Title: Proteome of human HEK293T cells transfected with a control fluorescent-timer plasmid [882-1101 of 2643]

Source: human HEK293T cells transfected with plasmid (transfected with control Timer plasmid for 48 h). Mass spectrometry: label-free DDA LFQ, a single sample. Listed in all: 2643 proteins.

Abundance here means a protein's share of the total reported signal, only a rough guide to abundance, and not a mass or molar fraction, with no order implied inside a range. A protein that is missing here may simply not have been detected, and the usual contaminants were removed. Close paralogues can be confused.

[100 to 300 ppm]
Gene name	Protein id	Protein
ACACA	Q13085	Acetyl-CoA carboxylase 1
ACO1	P21399	Cytoplasmic aconitate hydratase
AGL	P35573	Glycogen debranching enzyme
AGPS	O00116	Alkyldihydroxyacetonephosphate synthase, peroxisomal
AIP	O00170	AH receptor-interacting protein
AKR1A1	P14550	Aldo-keto reductase family 1 member A1
AKR7A2	O43488	Aflatoxin B1 aldehyde reductase member 2
ANXA7	P20073	Annexin A7
AP1G1	O43747	AP-1 complex subunit gamma-1
AP1M1	Q9BXS5	AP-1 complex subunit mu-1
APEH	P13798	Acylamino-acid-releasing enzyme
ARFIP2	P53365	Arfaptin-2
ARL3	P36405	ADP-ribosylation factor-like protein 3
ARPC1A	Q92747	Actin-related protein 2/3 complex subunit 1A
ARPC2	O15144	Actin-related protein 2/3 complex subunit 2
ARPC3	O15145	Actin-related protein 2/3 complex subunit 3
ARPC5	O15511	Actin-related protein 2/3 complex subunit 5
ATG3	Q9NT62	Ubiquitin-like-conjugating enzyme ATG3
ATOX1	O00244	Copper transport protein ATOX1
ATP5F1B	P06576	ATP synthase F(1) complex subunit beta, mitochondrial
ATXN2L	Q8WWM7	Ataxin-2-like protein
BAG6	P46379	Large proline-rich protein BAG6
BAX	Q07812	Apoptosis regulator BAX
BID	P55957	BH3-interacting domain death agonist
BLVRA	P53004	Biliverdin reductase A
BTF3L4	Q96K17	Transcription factor BTF3 homolog 4
BYSL	Q13895	Bystin
CARHSP1	Q9Y2V2	Calcium-regulated heat-stable protein 1
CARM1	Q86X55	Histone-arginine methyltransferase CARM1
CAST	P20810	Calpastatin
CCDC124	Q96CT7	Coiled-coil domain-containing protein 124
CDC5L	Q99459	Cell division cycle 5-like protein
CDK2	P24941	Cyclin-dependent kinase 2
CDK5	Q00535	Cyclin-dependent kinase 5
CFL2	Q9Y281	Cofilin-2
CHTOP	Q9Y3Y2	Chromatin target of PRMT1 protein
CNOT1	A5YKK6	CCR4-NOT transcription complex subunit 1
COPE	O14579	Coatomer subunit epsilon
COPS8	Q99627	COP9 signalosome complex subunit 8
COPZ1	P61923	Coatomer subunit zeta-1
CRK	P46108	Adapter molecule crk
CSK	P41240	Tyrosine-protein kinase CSK
CSNK2A2	P19784	Casein kinase II subunit alpha'
CSTF2	P33240	Cleavage stimulation factor subunit 2
CTBP1	Q13363	C-terminal-binding protein 1
CUL3	Q13618	Cullin-3
CYFIP1	Q7L576	Cytoplasmic FMR1-interacting protein 1
CYRIB	Q9NUQ9	CYFIP-related Rac1 interactor B
CZIB	Q9NWV4	CXXC motif containing zinc binding protein
DBI	P07108	Acyl-CoA-binding protein
DCP1A	Q9NPI6	mRNA-decapping enzyme 1A
DDX42	Q86XP3	ATP-dependent RNA helicase DDX42
DDX6	P26196	Probable ATP-dependent RNA helicase DDX6
DENR	O43583	Density-regulated protein
DNAAF5	Q86Y56	Dynein axonemal assembly factor 5
DNAJA4	Q8WW22	DnaJ homolog subfamily A member 4
DPYSL2	Q16555	Dihydropyrimidinase-related protein 2
DRG1	Q9Y295	Developmentally-regulated GTP-binding protein 1
DYNC1I2	Q13409	Cytoplasmic dynein 1 intermediate chain 2
DYNLL1	P63167	Dynein light chain 1, cytoplasmic
EDC3	Q96F86	Enhancer of mRNA-decapping protein 3
EEF1E1	O43324	Eukaryotic translation elongation factor 1 epsilon-1
EFHD2	Q96C19	EF-hand domain-containing protein D2
EIF1B	O60739	Eukaryotic translation initiation factor 1b
EIF2B1	Q14232	Translation initiation factor eIF2B subunit alpha
EIF2B2	P49770	Translation initiation factor eIF2B subunit beta
EIF4A2	Q14240	Eukaryotic initiation factor 4A-II
EIF6	P56537	Eukaryotic translation initiation factor 6
ELOB	Q15370	Elongin-B
ELOC	Q15369	Elongin-C
ERH	P84090	Enhancer of rudimentary homolog
FAH	P16930	Fumarylacetoacetase
FAM136A	Q96C01	Protein FAM136A
FAU	P62861	Ubiquitin-like FUBI-ribosomal protein eS30 fusion protein
FLNC	Q14315	Filamin-C
FTH1	P02794	Ferritin heavy chain
FUBP3	Q96I24	Far upstream element-binding protein 3
FXR1	P51114	RNA-binding protein FXR1
GCSH	P23434	Glycine cleavage system H protein, mitochondrial
GFM1	Q96RP9	Elongation factor G, mitochondrial
GINS2	Q9Y248	DNA replication complex GINS protein PSF2
GLA	P06280	Alpha-galactosidase A
GLS	O94925	Glutaminase kidney isoform, mitochondrial
GNB1	P62873	Guanine nucleotide-binding protein G(I)/G(S)/G(T) subunit beta-1
GPS1	Q13098	COP9 signalosome complex subunit 1
GRWD1	Q9BQ67	Glutamate-rich WD repeat-containing protein 1
GSN	P06396	Gelsolin
GSTM2	P28161	Glutathione S-transferase Mu 2
GYG1	P46976	Glycogenin-1
H2AC14/H2AC12/H2AJ/…	Q99878	Histone H2A type 1-J
HBS1L	Q9Y450	HBS1-like protein
HDHD5	Q9BXW7	Haloacid dehalogenase-like hydrolase domain-containing 5
HECTD1	Q9ULT8	E3 ubiquitin-protein ligase HECTD1
HMBS	P08397	Porphobilinogen deaminase
HTATSF1	O43719	17S U2 SnRNP complex component HTATSF1
ISOC1	Q96CN7	Isochorismatase domain-containing protein 1
KPNA1	P52294	Importin subunit alpha-5
LRBA	P50851	Lipopolysaccharide-responsive and beige-like anchor protein
LRRFIP1	Q32MZ4	Leucine-rich repeat flightless-interacting protein 1
LSM3	P62310	U6 snRNA-associated Sm-like protein LSm3
LSM6	P62312	U6 snRNA-associated Sm-like protein LSm6
LSM8	O95777	U6 snRNA-associated Sm-like protein LSm8
LYPLA1	O75608	Acyl-protein thioesterase 1
LYPLA2	O95372	Acyl-protein thioesterase 2
LZTFL1	Q9NQ48	Leucine zipper transcription factor-like protein 1
MAPK1	P28482	Mitogen-activated protein kinase 1
MCTS1	Q9ULC4	Malignant T-cell-amplified sequence 1
ME2	P23368	NAD-dependent malic enzyme, mitochondrial
MRPL12	P52815	Large ribosomal subunit protein bL12m
MSH2	P43246	DNA mismatch repair protein Msh2
MSH6	P52701	DNA mismatch repair protein Msh6
MTHFD2	P13995	Bifunctional methylenetetrahydrofolate dehydrogenase/cyclohydrolase, mitochondrial
MTREX	P42285	Exosome RNA helicase MTR4
MYO6	Q9UM54	Unconventional myosin-VI
NAA50	Q9GZZ1	N-alpha-acetyltransferase 50
NAPA	P54920	Alpha-soluble NSF attachment protein
NCKAP1	Q9Y2A7	Nck-associated protein 1
NDRG1	Q92597	Protein NDRG1
NHERF1	O14745	Na(+)/H(+) exchange regulatory cofactor NHE-RF1
NIT2	Q9NQR4	Omega-amidase NIT2
NPLOC4	Q8TAT6	Nuclear protein localization protein 4 homolog
NRDC	O43847	Nardilysin
NSDHL	Q15738	Sterol-4-alpha-carboxylate 3-dehydrogenase, decarboxylating
NUP155	O75694	Nuclear pore complex protein Nup155
NUP205	Q92621	Nuclear pore complex protein Nup205
NUP50	Q9UKX7	Nuclear pore complex protein Nup50
OGT	O15294	UDP-N-acetylglucosamine--peptide N-acetylglucosaminyltransferase 110 kDa subunit
OXSR1	O95747	Serine/threonine-protein kinase OSR1
PBDC1	Q9BVG4	Protein PBDC1
PCK2	Q16822	Phosphoenolpyruvate carboxykinase [GTP], mitochondrial
PCNP	Q8WW12	PEST proteolytic signal-containing nuclear protein
PDAP1	Q13442	28 kDa heat- and acid-stable phosphoprotein
PDCL3	Q9H2J4	Phosducin-like protein 3
PDLIM5	Q96HC4	PDZ and LIM domain protein 5
PFDN1	O60925	Prefoldin subunit 1
PFDN4	Q9NQP4	Prefoldin subunit 4
PFDN6	O15212	Prefoldin subunit 6
PGLS	O95336	6-phosphogluconolactonase
PGM2	Q96G03	Phosphopentomutase
PGP	A6NDG6	Glycerol-3-phosphate phosphatase
PHPT1	Q9NRX4	14 kDa phosphohistidine phosphatase
PIN4	Q9Y237	Peptidyl-prolyl cis-trans isomerase NIMA-interacting 4
PITPNA	Q00169	Phosphatidylinositol transfer protein alpha isoform
PLAA	Q9Y263	Phospholipase A-2-activating protein
PMPCA	Q10713	Mitochondrial-processing peptidase subunit alpha
POLR1C	O15160	DNA-directed RNA polymerases I and III subunit RPAC1
PPIL1	Q9Y3C6	Peptidyl-prolyl cis-trans isomerase-like 1
PPIL4	Q8WUA2	Peptidyl-prolyl cis-trans isomerase-like 4
PPP1R8	Q12972	Nuclear inhibitor of protein phosphatase 1
PREP	P48147	Prolyl endopeptidase
PRPF40A	O75400	Pre-mRNA-processing factor 40 homolog A
PSMD9	O00233	26S proteasome non-ATPase regulatory subunit 9
PUS7	Q96PZ0	Pseudouridylate synthase 7 homolog
PYGB	P11216	Glycogen phosphorylase, brain form
QDPR	P09417	Dihydropteridine reductase
RAB14	P61106	Ras-related protein Rab-14
RAB3GAP1	Q15042	Rab3 GTPase-activating protein catalytic subunit
RAP1B/RAP1BL	P61224	Ras-related protein Rap-1b
RAP1GDS1	P52306	Rap1 GTPase-GDP dissociation stimulator 1
RBM14	Q96PK6	RNA-binding protein 14
RBM25	P49756	RNA-binding protein 25
RNF40	O75150	E3 ubiquitin-protein ligase BRE1B
RNH1	P13489	Ribonuclease inhibitor
RPL18A	Q02543	Large ribosomal subunit protein eL20
RPL27	P61353	Large ribosomal subunit protein eL27
RPL31	P62899	Large ribosomal subunit protein eL31
RPL35A	P18077	Large ribosomal subunit protein eL33
RPRD1A	Q96P16	Regulation of nuclear pre-mRNA domain-containing protein 1A
RPS24	P62847	Small ribosomal subunit protein eS24
RPS6KA1	Q15418	Ribosomal protein S6 kinase alpha-1
RRM1	P23921	Ribonucleoside-diphosphate reductase large subunit
S100A10	P60903	Protein S100-A10
SAR1A	Q9NR31	Small COPII coat GTPase SAR1A
SARNP	P82979	SAP domain-containing ribonucleoprotein
SART3	Q15020	Spliceosome associated factor 3, U4/U6 recycling protein
SCRIB	Q14160	Protein scribble homolog
SCRN1	Q12765	Secernin-1
SEC13	P55735	Protein SEC13 homolog
SERPINB6	P35237	Serpin B6
SF3A2	Q15428	Splicing factor 3A subunit 2
SF3B5	Q9BWJ5	Splicing factor 3B subunit 5
SF3B6	Q9Y3B4	Splicing factor 3B subunit 6
SH3BGRL	O75368	Adapter SH3BGRL
SH3GLB1	Q9Y371	Endophilin-B1
SLC1A5	Q15758	Neutral amino acid transporter B(0)
SLC7A5	Q01650	Large neutral amino acids transporter small subunit 1
SMAP	O00193	Small acidic protein
SNCA	P37840	Alpha-synuclein
SNRPA	P09012	U1 small nuclear ribonucleoprotein A
SNX12	Q9UMY4	Sorting nexin-12
SNX3	O60493	Sorting nexin-3
SNX6	Q9UNH7	Sorting nexin-6
SRP54	P61011	Signal recognition particle subunit SRP54
SRSF5	Q13243	Serine/arginine-rich splicing factor 5
SSRP1	Q08945	FACT complex subunit SSRP1
STAT1	P42224	Signal transducer and activator of transcription 1-alpha/beta
STX12	Q86Y82	Syntaxin-12
SUCLA2	Q9P2R7	Succinate--CoA ligase [ADP-forming] subunit beta, mitochondrial
SUMO1	P63165	Small ubiquitin-related modifier 1
SUPT5H	O00267	Transcription elongation factor SPT5
TARDBP	Q13148	TAR DNA-binding protein 43
TBCB	Q99426	Tubulin-folding cofactor B
TBCD	Q9BTW9	Tubulin-specific chaperone D
TES	Q9UGI8	Testin
TIPRL	O75663	TIP41-like protein
TSR1	Q2NL82	Pre-rRNA-processing protein TSR1 homolog
TTN	Q8WZ42	Titin
TUBA1A/TUBA3D/TUBA3C	Q71U36	Tubulin alpha-1A chain
TWF1	Q12792	Twinfilin-1
TXLNA	P40222	Alpha-taxilin
TXNDC12	O95881	Thioredoxin domain-containing protein 12
UBE2A	P49459	Ubiquitin-conjugating enzyme E2 A
UROD	P06132	Uroporphyrinogen decarboxylase
VAPA	Q9P0L0	Vesicle-associated membrane protein-associated protein A
VTA1	Q9NP79	Vacuolar protein sorting-associated protein VTA1 homolog
WDR44	Q5JSH3	WD repeat-containing protein 44
XPO7	Q9UIA9	Exportin-7
XRN2	Q9H0D6	5'-3' exoribonuclease 2
YTHDF2	Q9Y5A9	YTH domain-containing family protein 2
ZC3HAV1	Q7Z2W4	Zinc finger CCCH-type antiviral protein 1